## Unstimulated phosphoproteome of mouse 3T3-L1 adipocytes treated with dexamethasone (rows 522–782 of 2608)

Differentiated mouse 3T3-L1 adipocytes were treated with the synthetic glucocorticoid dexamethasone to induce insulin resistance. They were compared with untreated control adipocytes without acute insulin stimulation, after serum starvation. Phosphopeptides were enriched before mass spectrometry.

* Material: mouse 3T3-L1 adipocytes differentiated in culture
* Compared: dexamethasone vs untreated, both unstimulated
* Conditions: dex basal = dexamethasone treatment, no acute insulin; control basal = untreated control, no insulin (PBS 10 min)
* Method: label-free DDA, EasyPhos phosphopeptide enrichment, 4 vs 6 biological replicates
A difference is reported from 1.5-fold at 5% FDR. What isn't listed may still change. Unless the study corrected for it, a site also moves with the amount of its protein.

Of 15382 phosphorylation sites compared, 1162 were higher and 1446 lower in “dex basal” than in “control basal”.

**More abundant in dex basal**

| Gene | Residue | Accession | Factor | Consistent replicates |
| --- | --- | --- | --- | --- |
| Tbc1d5 | S565 and/or S568 | Q80XQ2 | 3.3× | 4/4 |
| Hexim1 | S114 | Q8R409 | 3.3× | 4/4 |
| Dnttip2 | S140 | Q8R2M2 | 3.3× | 4/4 |
| Zeb1 | S1018 | Q64318 | 3.2× | 3/3 |
| Jcad | S1027 | Q5DTX6 | 3.2× | 4/4 |
| Fam114a1 | S121 and/or S122 | Q9D281 | 3.2× | 4/4 |
| Gigyf2 | S378 | Q6Y7W8 | 3.2× | 2/2 |
| Esyt2 | S661 | Q3TZZ7 | 3.2× | 4/4 |
| Ppp1r12a | S909 | Q9DBR7 | 3.2× | 4/4 |
| Ranbp9 | S402 | P69566 | 3.2× | 4/4 |
| Tmpo | S158 | Q61033 | 3.2× | 4/4 |
| Lmo7 | S194 | E9PYF4 | 3.2× | 4/4 |
| Lmo7 | S652 | E9PYF4 | 3.2× | 3/3 |
| Ahnak | S1009 | E9Q616 | 3.2× | 4/4 |
| H1-4 | T35 | P43274 | 3.2× | 3/3 |
| Ak3 | S37 | Q9WTP7 | 3.2× | 4/4 |
| MGI:2140680 | S173 | Q80WR5 | 3.2× | 4/4 |
| Fam117b | S386 | Q3U3E2 | 3.2× | 2/2 |
| Zeb1 | S302 | Q64318 | 3.2× | 4/4 |
| Cmip | T417 | Q9D486 | 3.1× | 3/3 |
| Myl12b/Myl9 | S20 | Q3THE2 | 3.1× | 4/4 |
| Kmt2d | S2217 | Q6PDK2 | 3.1× | 2/2 |
| Tom1 | S405 | O88746 | 3.1× | 4/4 |
| Golga2 | S791 | Q921M4 | 3.1× | 2/2 |
| Fip1l1 | S483 | Q9D824 | 3.1× | 4/4 |
| Prr5 | S241 | Q812A5 | 3.1× | 4/4 |
| Lmo7 | S1303 | E9PYF4 | 3.1× | 4/4 |
| Prr14 | S135 | Q7TPN9 | 3.1× | 4/4 |
| Mfap3 | S274 | Q922T2 | 3.1× | 4/4 |
| Ahctf1 | S1928 | Q8CJF7 | 3.1× | 4/4 |
| Tmpo | T159 | Q61033 | 3.1× | 4/4 |
| Tns1 | S922 | E9Q0S6 | 3.1× | 4/4 |
| Hint1 | S72 | P70349 | 3.1× | 4/4 |
| Arid3a | S82 | Q62431 | 3.1× | 4/4 |
| Nktr | S468 | P30415 | 3.1× | 2/2 |
| Trim24 | S679 | Q64127 | 3.1× | 2/2 |
| Ybx3 | S328 | Q9JKB3 | 3× | 4/4 |
| Foxo1 | S326 | Q9R1E0 | 3× | 4/4 |
| Gorasp2 | S214 | Q99JX3 | 3× | 3/3 |
| Dbnl | S277 | Q62418 | 3× | 4/4 |
| Tom1 | S376 | O88746 | 3× | 4/4 |
| Bckdha | S336 | P50136 | 3× | 4/4 |
| Fam117b | T391 | Q3U3E2 | 3× | 4/4 |
| Brwd1 | S1847 | Q921C3 | 3× | 4/4 |
| Irf2bpl | S636 | Q8K3X4 | 3× | 4/4 |
| Amotl1 | S804 | Q9D4H4 | 3× | 4/4 |
| Pdha1 | S232 | P35486 | 3× | 4/4 |
| Trak1 | S199 | Q6PD31 | 3× | 4/4 |
| Foxo3 | S7 and/or S12 | Q9WVH4 | 3× | 4/4 |
| Golgb1 | S650 | E9PVZ8 | 3× | 4/4 |
| Cobll1 | S897 | Q3UMF0 | 3× | 4/4 |
| Tomm20 | S138 | Q9DCC8 | 3× | 4/4 |
| Cavin3 | S62 | Q91VJ2 | 3× | 4/4 |
| Cobll1 | S1060 | Q3UMF0 | 3× | 4/4 |
| Cobll1 | T1054 | Q3UMF0 | 3× | 4/4 |
| Acacb | S1332 | E9Q4Z2 | 3× | 4/4 |
| Cbr1 | S3 | P48758 | 3× | 3/3 |
| Carmil1 | S972 | Q6EDY6 | 2.9× | 3/3 |
| Pml | T535 | Q60953 | 2.9× | 4/4 |
| Phrf1 | S1045 | A6H619 | 2.9× | 4/4 |
| Peg3 | T25 | Q3URU2 | 2.9× | 4/4 |
| Phrf1 | S1043 | A6H619 | 2.9× | 4/4 |
| Ssbp1 | S67 | Q9CYR0 | 2.9× | 4/4 |
| Rps6 | S235 | P62754 | 2.9× | 4/4 |
| Zc3h6 | S454 | Q8BYK8 | 2.9× | 4/4 |
| Pgrmc2 | S98 | Q80UU9 | 2.9× | 4/4 |
| Atxn2l | S503 | Q7TQH0 | 2.9× | 4/4 |
| Cobll1 | S993 | Q3UMF0 | 2.9× | 4/4 |
| Vapa | S214 | Q9WV55 | 2.9× | 4/4 |
| Smcr8 | S488 | Q3UMB5 | 2.9× | 4/4 |
| Tex264 | S238 | E9Q137 | 2.9× | 4/4 |
| Ulk1 | S477 and/or S479 | O70405 | 2.9× | 4/4 |
| Caskin2 | S471 | Q8VHK1 | 2.9× | 4/4 |
| Vps13c | S736 | Q8BX70 | 2.9× | 4/4 |
| Irs2 | Y671 | P81122 | 2.9× | 4/4 |
| Immt | S34 | Q8CAQ8 | 2.9× | 4/4 |
| Txnl1 | S9 | Q8CDN6 | 2.9× | 4/4 |
| Bet1l | S9 | O35153 | 2.9× | 4/4 |
| Eef2k | S473 | O08796 | 2.9× | 4/4 |
| Mcmbp | S154 | Q8R3C0 | 2.9× | 4/4 |
| Rnf113a1 | S85 | Q8R3P8 | 2.9× | 3/3 |
| Brwd1 | S1851 | Q921C3 | 2.9× | 4/4 |
| Epb41l1 | S510 | Q9Z2H5 | 2.9× | 4/4 |
| Pak2 | S141 | Q8CIN4 | 2.8× | 4/4 |
| Cic | T408 and/or S421 | Q924A2 | 2.8× | 4/4 |
| Chchd6 | S164 | Q91VN4 | 2.8× | 4/4 |
| Lmna | S573 | P48678 | 2.8× | 4/4 |
| Hmga2 | S100 | P52927 | 2.8× | 4/4 |
| Per1 | S704 | O35973 | 2.8× | 4/4 |
| Stim2 | S626 | P83093 | 2.8× | 4/4 |
| Ddi2 | S128 | A2ADY9 | 2.8× | 4/4 |
| Plekhf2 | S226 | Q91WB4 | 2.8× | 4/4 |
| Wnk1 | S2367 | P83741 | 2.8× | 4/4 |
| Ndrg2 | S332 | Q9QYG0 | 2.8× | 4/4 |
| Aak1 | S616 | Q3UHJ0 | 2.8× | 4/4 |
| Osbpl9 | S329 | A2A8Z1 | 2.8× | 4/4 |
| Lmo7 | S1446 | E9PYF4 | 2.8× | 3/3 |
| Tns1 | S545 | E9Q0S6 | 2.8× | 4/4 |
| Chd1 | S1684 | P40201 | 2.8× | 4/4 |
| Vim | T202 | P20152 | 2.8× | 3/3 |
| Klf13 | S163 | Q9JJZ6 | 2.8× | 4/4 |
| Acin1 | T431 | Q9JIX8 | 2.8× | 4/4 |
| Atxn2 | S593 | O70305 | 2.8× | 4/4 |
| Dcun1d3 | S17 | Q8K0V2 | 2.8× | 4/4 |
| Aak1 | T651 | Q3UHJ0 | 2.7× | 4/4 |
| Ahnak | S2566 | E9Q616 | 2.7× | 4/4 |
| Epn2 | S192 | Q8CHU3 | 2.7× | 4/4 |
| Epn2 | S195 | Q8CHU3 | 2.7× | 4/4 |
| Sash1 | S380 | P59808 | 2.7× | 4/4 |
| Eps15l1 | T364 | Q60902 | 2.7× | 4/4 |
| MGI:1921461 | S967 | Q3TEI4 | 2.7× | 2/2 |
| Atxn2 | S841 | O70305 | 2.7× | 2/2 |
| Phactr4 | S457 | Q501J7 | 2.7× | 4/4 |
| Amotl1 | S816 | Q9D4H4 | 2.7× | 4/4 |
| Trip10 | S299 | Q8CJ53 | 2.7× | 4/4 |
| Traf3ip1 | S316 | Q149C2 | 2.7× | 4/4 |
| Fam13a | S267 | Q8BGI4 | 2.7× | 4/4 |
| Esyt2 | S660 | Q3TZZ7 | 2.7× | 4/4 |
| Ahnak | T5590 | E9Q616 | 2.7× | 4/4 |
| Cavin2 | S178 | Q63918 | 2.7× | 4/4 |
| Crybg1 | S881 | A0A0G2JG52 | 2.7× | 4/4 |
| Znrf2 | S141 and/or S147 | Q71FD5 | 2.7× | 4/4 |
| Foxc1 | S320 | Q61572 | 2.7× | 4/4 |
| Phf8 | S984 | Q80TJ7 | 2.7× | 4/4 |
| Stim2 | S718 | P83093 | 2.7× | 4/4 |
| Arid3a | S127 | Q62431 | 2.7× | 3/3 |
| Tmpo | S157 | Q61033 | 2.7× | 4/4 |
| Bag4 | S179 | Q8CI61 | 2.7× | 4/4 |
| Mtx3 | S249 | D3YTP3 | 2.7× | 4/4 |
| Mast4 | S2517 | Q811L6 | 2.7× | 4/4 |
| Nrip1 | S672 | Q8CBD1 | 2.7× | 4/4 |

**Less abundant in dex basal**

| Gene | Residue | Protein id | Factor | Consistent replicates |
| --- | --- | --- | --- | --- |
| Irs1 | S1214 | P35569 | 3.7× | 4/4 |
| Prickle2 | S696 | Q80Y24 | 3.7× | 2/2 |
| Tenm4 | T178 | Q3UHK6 | 3.7× | 4/4 |
| Pip4p2 | S18 | Q9CZX7 | 3.6× | 4/4 |
| Marcks | S246 | P26645 | 3.6× | 4/4 |
| Man1b1 | S102 | A2AJ15 | 3.6× | 4/4 |
| Phka1 | S982 | P18826 | 3.6× | 2/2 |
| Afap1l2 | S213 | Q5DTU0 | 3.6× | 2/2 |
| Ptpn14 | S314 | Q62130 | 3.6× | 4/4 |
| Ehbp1l1 | T278 | Q99MS7 | 3.6× | 4/4 |
| Slc27a1 | T472 | Q60714 | 3.6× | 3/3 |
| Hspa12b | S46 | Q9CZJ2 | 3.6× | 4/4 |
| Ccdc88a | S1839 | Q5SNZ0 | 3.6× | 2/2 |
| Nfkb2 | T439 | Q9WTK5 | 3.6× | 4/4 |
| Tmem45b | S275 | Q8VCZ2 | 3.6× | 4/4 |
| Adipor2 | T14 | Q8BQS5 | 3.6× | 3/3 |
| Ophn1 | T736 | Q99J31 | 3.6× | 4/4 |
| Sec16b | S874 and/or S875 | Q91XT4 | 3.5× | 2/2 |
| Rragc | S94 | Q99K70 | 3.5× | 4/4 |
| Nisch | S543 | Q80TM9 | 3.5× | 3/3 |
| Akt2 | T451 | Q60823 | 3.5× | 4/4 |
| Bicc1 | S635 | Q99MQ1 | 3.5× | 2/2 |
| Dync1li2 | S411 | Q6PDL0 | 3.5× | 2/2 |
| Pak4 | S181 | Q8BTW9 | 3.5× | 4/4 |
| Dbn1 | S142 | Q9QXS6 | 3.5× | 4/4 |
| Arhgef2 | S952 | Q60875 | 3.5× | 4/4 |
| Dpysl3 | T514 and/or S518 | Q62188 | 3.5× | 2/2 |
| Mical1 | S781 | Q8VDP3 | 3.5× | 3/3 |
| Synpo | S765 | Q8CC35 | 3.5× | 3/3 |
| Slc26a6 | S751 | Q8CIW6 | 3.5× | 4/4 |
| Mycbp2 | S2889 | Q7TPH6 | 3.4× | 4/4 |
| Epb41l1 | T550 | Q9Z2H5 | 3.4× | 4/4 |
| Ahnak | S4590 | E9Q616 | 3.4× | 3/3 |
| Pgd | S126 | Q9DCD0 | 3.4× | 4/4 |
| Dpm1 | S13 | O70152 | 3.4× | 2/2 |
| Add3 | S42 | Q9QYB5 | 3.4× | 4/4 |
| Dennd5a | S1085 | Q6PAL8 | 3.4× | 3/3 |
| Lnpk | S177 | Q7TQ95 | 3.4× | 3/3 |
| Axin1 | T79 | O35625 | 3.4× | 3/3 |
| Eif4ebp1 | T44 | Q60876 | 3.4× | 3/3 |
| Ehbp1l1 | S191 | Q99MS7 | 3.4× | 4/4 |
| Ncam1 | S1005 | P13595 | 3.4× | 4/4 |
| Arhgap31 | S765 | A6X8Z5 | 3.4× | 4/4 |
| Cds2 | T30 | Q99L43 | 3.4× | 4/4 |
| Cpsf7 | T49 | Q8BTV2 | 3.4× | 3/3 |
| Serinc1 | S364 | Q9QZI8 | 3.4× | 4/4 |
| Tnk2 | S800 | O54967 | 3.4× | 4/4 |
| Znf423 | S622 | Q80TS5 | 3.3× | 4/4 |
| Nbea | S1249 | Q9EPN1 | 3.3× | 4/4 |
| Phldb2 | S156 | Q8K1N2 | 3.3× | 3/3 |
| Pcyt1a | S343 and/or S347 | P49586 | 3.3× | 4/4 |
| Araf | S262 | P04627 | 3.3× | 2/2 |
| Map1s | S465 | Q8C052 | 3.3× | 3/3 |
| Srpk2 | S10 | O54781 | 3.3× | 2/2 |
| Scaper | S1072 | F8VQ70 | 3.3× | 3/3 |
| Unc5b | S528 | Q8K1S3 | 3.3× | 3/3 |
| Sntb2 | S75 | Q61235 | 3.3× | 4/4 |
| Wfs1 | S9 | P56695 | 3.3× | 4/4 |
| Wfs1 | S11 | P56695 | 3.3× | 4/4 |
| Specc1l | S386 | Q2KN98 | 3.3× | 4/4 |
| Hspa12b | T42 | Q9CZJ2 | 3.3× | 4/4 |
| Gprc5b | S355 | Q923Z0 | 3.3× | 4/4 |
| Pcdhgc3 | S780 | Q91XX1 | 3.3× | 4/4 |
| Lbr | S103 | Q3U9G9 | 3.3× | 4/4 |
| Sparcl1 | S70 | P70663 | 3.3× | 4/4 |
| Mcm2 | S21 | P97310 | 3.3× | 4/4 |
| Afap1 | S666 | Q80YS6 | 3.3× | 4/4 |
| Agfg1 | Y327 | Q8K2K6 | 3.3× | 4/4 |
| Tgoln1 | S231 | Q62313 | 3.3× | 4/4 |
| Tnk2 | S772 and/or S776 | O54967 | 3.3× | 4/4 |
| Sptbn1 | S817 | Q62261 | 3.2× | 2/2 |
| Ccdc102a | S12 | Q3TMW1 | 3.2× | 4/4 |
| P33monox | S174 | Q9DBN4 | 3.2× | 2/2 |
| Reps1 | T538 | O54916 | 3.2× | 2/2 |
| Kif7 | S659 | B7ZNG0 | 3.2× | 2/2 |
| Rrbp1 | S818 | Q99PL5 | 3.2× | 3/3 |
| Pcdh1 | S962 | Q8CFX3 | 3.2× | 4/4 |
| Nbea | S1252 | Q9EPN1 | 3.2× | 4/4 |
| Lpar1 | T351 | P61793 | 3.2× | 4/4 |
| Lpar1 | S347 | P61793 | 3.2× | 4/4 |
| Lpar1 | S346 | P61793 | 3.2× | 4/4 |
| Pcdh1 | S940 | Q8CFX3 | 3.2× | 4/4 |
| Ripor1 | T873 | Q68FE6 | 3.2× | 2/2 |
| Unc119 | S37 | Q9Z2R6 | 3.2× | 4/4 |
| Ppp1r3d | S54 | A2AJW4 | 3.2× | 4/4 |
| Phldb2 | S203 | Q8K1N2 | 3.2× | 3/3 |
| Synpo | S375 | Q8CC35 | 3.2× | 3/3 |
| Ppp1r3d | S58 | A2AJW4 | 3.2× | 4/4 |
| Seh1l | S260 | Q8R2U0 | 3.2× | 3/3 |
| Steap4 | T12 | Q923B6 | 3.2× | 2/2 |
| Dock4 | S1759 | P59764 | 3.2× | 3/3 |
| Fhl3 | T193 | Q9R059 | 3.2× | 3/3 |
| Scrib | S1209 | Q80U72 | 3.2× | 2/2 |
| Ehbp1l1 | S284 | Q99MS7 | 3.2× | 4/4 |
| Gapdh | S264 | P16858 | 3.2× | 2/2 |
| Flnb | S1505 | Q80X90 | 3.2× | 3/3 |
| Pcdh7 | T1013 | A0A0A6YY83 | 3.2× | 3/3 |
| Lbr | S67 | Q3U9G9 | 3.2× | 3/3 |
| Pacs1 | S538 and/or T539 | Q8K212 | 3.2× | 4/4 |
| Spen | S1074 and/or S1077 | Q62504 | 3.2× | 4/4 |
| Hivep2 | S946 | Q3UHF7 | 3.2× | 2/2 |
| Rer1 | S95 | Q9CQU3 | 3.2× | 4/4 |
| Ablim1 | S216 | Q8K4G5 | 3.2× | 3/3 |
| Dock4 | S1709 | P59764 | 3.2× | 4/4 |
| Dis3 | T947 | Q9CSH3 | 3.1× | 4/4 |
| Nisch | S545 | Q80TM9 | 3.1× | 3/3 |
| Sh3bp4 | S42 | Q921I6 | 3.1× | 3/3 |
| Casp8 | S221 | O89110 | 3.1× | 3/3 |
| Nav3 | S1193 | Q80TN7 | 3.1× | 4/4 |
| Acss2 | S30 | Q9QXG4 | 3.1× | 4/4 |
| Dus2 | S447 | Q9D7B1 | 3.1× | 2/2 |
| Map1a | T2182 | Q9QYR6 | 3.1× | 4/4 |
| C2cd5 | T285 | Q7TPS5 | 3.1× | 4/4 |
| Dld | T435 | O08749 | 3.1× | 3/3 |
| Unc119 | S39 | Q9Z2R6 | 3.1× | 4/4 |
| Pip4p2 | T89 | Q9CZX7 | 3.1× | 3/3 |
| Myo9b | S1218 | Q9QY06 | 3.1× | 4/4 |
| Trip12 | S1030 | G5E870 | 3.1× | 2/2 |
| Runx1 | S212 | Q03347 | 3.1× | 4/4 |
| Atp13a1 | S896 | Q9EPE9 | 3.1× | 4/4 |
| Akap12 | S543 | Q9WTQ5 | 3× | 4/4 |
| Tut7 | S705 | Q5BLK4 | 3× | 4/4 |
| Mta1 | S576 | Q8K4B0 | 3× | 3/3 |
| Tsc1 | S502 | Q9EP53 | 3× | 4/4 |
| Tiam1 | S231 | Q60610 | 3× | 3/3 |
| Marcksl1 | T148 | P28667 | 3× | 3/3 |
| Arhgap35 | S589 | Q91YM2 | 3× | 4/4 |
| Psen2 | T80 | Q61144 | 3× | 3/3 |
| Map3k1 | S999 | P53349 | 3× | 3/3 |
| Ehbp1 | S438 | Q69ZW3 | 3× | 3/3 |